Title: PC 17:0_18:0

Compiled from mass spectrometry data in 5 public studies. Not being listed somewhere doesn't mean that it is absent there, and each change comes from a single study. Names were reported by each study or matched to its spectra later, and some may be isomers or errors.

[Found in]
  1771 cells (Canis lupus familiaris)	1 study
  17CM98 cells (Canis lupus familiaris)	1 study
  Abram cells (Canis lupus familiaris)	1 study
  Angus cells (Canis lupus familiaris)	1 study
  Bliley cells (Canis lupus familiaris)	1 study
  C2 cells (Canis lupus familiaris)	1 study
  CML6M cells (Canis lupus familiaris)	1 study
  CMT12 cells (Canis lupus familiaris)	1 study
  CMT27 cells (Canis lupus familiaris)	1 study
  CTAC cells (Canis lupus familiaris)	1 study
  Cindy-HSA cells (Canis lupus familiaris)	1 study
  D17 cells (Canis lupus familiaris)	1 study
  DH82 cells (Canis lupus familiaris)	1 study
  Den-HSA cells (Canis lupus familiaris)	1 study
  Jones cells (Canis lupus familiaris)	1 study
  Kinsey cells (Canis lupus familiaris)	1 study
  Moresco cells (Canis lupus familiaris)	1 study
  OS24 cells (Canis lupus familiaris)	1 study
  OSA8 cells (Canis lupus familiaris)	1 study
  SB cells (Canis lupus familiaris)	1 study
  STSA-1 cells (Canis lupus familiaris)	1 study
  Tyler1 cells (Canis lupus familiaris)	1 study
  Yamane cells (Canis lupus familiaris)	1 study
  dedifferentiated liposarcoma cells (Homo sapiens)	1 study
  subcutaneous adipose tissue (Homo sapiens)	1 study
  visceral adipose tissue (Homo sapiens)	1 study
  brown adipose tissue (Mus musculus)	1 study
  cultured cells (Mycoplasma mycoides)	1 study